Tdrd7 – Tudor domain-containing protein 7 in Rattus norvegicus

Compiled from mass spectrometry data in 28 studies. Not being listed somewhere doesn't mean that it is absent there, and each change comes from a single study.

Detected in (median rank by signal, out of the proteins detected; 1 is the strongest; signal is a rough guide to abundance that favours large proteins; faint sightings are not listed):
spermatocytes | rank 270 of 4300 (1 study)
spermatids | rank 330 of 4200 (1 study)
neurointermediate lobe of pituitary | rank 560 of 7400 (2 studies, 450 to 670)
testis | rank 770 of 3000 (4 studies, 630 to 1600)
Sertoli cells | rank 1300 of 4400 (1 study)
skeletal muscle | rank 1300 of 3400 (1 study)
frontal cortex | rank 2100 of 6700 (1 study)
spinal cord | rank 2000 of 6200 (3 studies, 1100 to 4500)
lateral septum | rank 1800 of 3800 (1 study)
cardiomyocytes | rank 2300 of 5500 (1 study)
INS-1E cells | rank 3300 of 10000 (1 study)
INS-1 832/13 cells | rank 1900 of 3200 (1 study)
liver | rank 2900 of 5900 (2 studies, 1800 to 3900)
kidney | rank 3300 of 7300 (3 studies, 2700 to 5000)
PC12 cells | rank 2500 of 3900 (1 study)
hippocampus | rank 3700 of 8000 (3 studies, 2800 to 5500)
NR8383 cells | rank 3300 of 6000 (1 study)
lung | rank 3800 of 7600 (2 studies, 2700 to 5000)
cultured neuronal cells | rank 4100 of 6300 (1 study)

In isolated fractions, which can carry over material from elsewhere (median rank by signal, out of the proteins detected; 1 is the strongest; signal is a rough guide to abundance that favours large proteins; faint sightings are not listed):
spermatids, manchette | rank 460 of 1700 (1 study)
INS-1E cells, cytoplasm | rank 1600 of 6800 (1 study)

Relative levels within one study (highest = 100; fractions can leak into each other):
testis 100, lung 8, liver 5, brain 5, down to spleen 3
testis 100, skeletal muscle 39, lung 14, kidney 10
fractions of INS-1E cells: cytoplasm 100, whole 36, nucleus 10, membranes 6

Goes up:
membrane-enriched fraction of rat L6 myoblast cell line differentiated into myotubes | 3 days of differentiation vs undifferentiated myoblasts | 1.4-fold (n=3)
membrane-enriched fraction of rat L6 myoblast cell line differentiated into myotubes | 7-day myotubes vs undifferentiated myoblasts | 1.5-fold (n=3)
neonatal rat ventricular myocytes in culture | Tbx18 transduction vs GFP transduction | 1.4-fold (n=5)

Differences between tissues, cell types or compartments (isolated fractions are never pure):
Rattus norvegicus INS-1E cells | cytoplasm vs total lysate | 2.1-fold higher (n=3)
Rattus norvegicus INS-1E cells | membrane fraction vs total lysate | 6.7-fold lower (n=3)
Rattus norvegicus INS-1E cells | nucleus vs total lysate | 3.6-fold lower (n=3)
Rattus norvegicus | leg muscle vs kidney | 4.4-fold higher (n=4)
Rattus norvegicus | testis vs liver, both fresh frozen | 4.6-fold higher (n=4)
Rattus norvegicus | testis vs kidney | 11-fold higher (n=4)